Title: TG 16:1_16:0_14:0

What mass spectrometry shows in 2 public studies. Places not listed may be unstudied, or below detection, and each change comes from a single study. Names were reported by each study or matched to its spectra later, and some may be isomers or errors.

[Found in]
- U2OS cells (Homo sapiens): 1 study
- lung (Mus musculus): 1 study
- lung (Mus musculus with Mycobacterium tuberculosis): 1 study

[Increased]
- human U2OS osteosarcoma cells expressing Dmr-PERK; dimerizer (24 h) vs untreated: 1.6-fold (n=3)